Targeted TCA cycle intermediates in gastrocnemius of sedentary adult male F344 rats

This sample is gastrocnemius muscle from adult male Fischer 344 rats kept sedentary as controls in an 8-week treadmill endurance training study. The controls spent sessions five days a week on a treadmill that did not move. Tissue powder was extracted, derivatized and measured by targeted GC-MS with isotope-labelled internal standards for tricarboxylic acid cycle intermediates and related acids.

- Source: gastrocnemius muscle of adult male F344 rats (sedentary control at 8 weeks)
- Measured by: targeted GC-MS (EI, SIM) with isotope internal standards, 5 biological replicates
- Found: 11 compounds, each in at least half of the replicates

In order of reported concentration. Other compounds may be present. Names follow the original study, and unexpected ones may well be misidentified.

- Lactic acid
- Glutamic acid
- Aspartic acid
- Malic acid
- Fumaric acid
- Citric acid
- Succinic acid
- 2-Oxoglutaric acid
- Isocitric acid
- cis-Aconitic acid
- 2-Hydroxyglutaric acid

Lactate dominates the panel, consistent with glycolytic skeletal muscle and with lactate that accumulates after the muscle is removed. Among the cycle intermediates, malate and fumarate exceed citrate and succinate. 2-Oxoglutarate, isocitrate, cis-aconitate and 2-hydroxyglutarate are present only at trace levels.